Polygalacturonase Clade F 8 (At3g57790), Arabidopsis thaliana

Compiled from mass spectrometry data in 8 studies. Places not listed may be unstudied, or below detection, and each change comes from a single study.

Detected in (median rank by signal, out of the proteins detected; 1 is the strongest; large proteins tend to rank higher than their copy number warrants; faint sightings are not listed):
leaf epidermis: #2500 of 3700 (1 study)
leaf epidermis (Arabidopsis thaliana with Fusarium graminearum): #2500 of 3600 (1 study)
root: #3600 of 7100 (2 studies, 3000 to 4200)
seedling: #3600 of 6300 (3 studies, 3200 to 3900)
whole plant: #4400 of 8500 (2 studies, 4200 to 4600)

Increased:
carbon starvation vs control with carbon, in Arabidopsis thaliana Col-0 plants: 2.5× (n=4)
nitrogen starvation vs control with nitrogen, in Arabidopsis thaliana Col-0 plants: 2.8× (n=4)
carbon starvation vs control with carbon, in atg5 knockout, in Arabidopsis thaliana plants: 2.1× (n=4)
carbon starvation vs control with carbon, in atg7 knockout, in Arabidopsis thaliana plants: 4× (n=4); this study has 3 more such comparisons